**DG 16:0_20:5**

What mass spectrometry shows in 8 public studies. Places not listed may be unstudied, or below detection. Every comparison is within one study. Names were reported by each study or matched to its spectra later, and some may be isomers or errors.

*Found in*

  liver (Mus musculus)  4 studies
  subcutaneous adipose tissue (Homo sapiens)  1 study
  visceral adipose tissue (Homo sapiens)  1 study
  adipose stem cells (Homo sapiens)  1 study
  MCF-7 cells (Homo sapiens)  1 study
  T-47D cells (Homo sapiens)  1 study
  eye (Mus musculus)  1 study
  feces (Mus musculus)  1 study
  kidney (Mus musculus)  1 study
  brain (Mus musculus)  1 study
  white adipose tissue (Myotis lucifugus)  1 study

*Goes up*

  Fads2 knockout vs wild type — eye of 8-10 week old male C57BL/6J mice — 2.3x (n=3)
  Fads2 knockout vs wild type — liver of 8-10 week old male C57BL/6J mice — 1.9x (n=3)
  giredestrant (1 nM, 7 days) vs DMSO — human MCF-7 breast cancer cells — 1.6x (n=4)
  obese vs lean, subcutaneous depot — subcutaneous white adipose tissue pools from humans — 2.3x (n=3)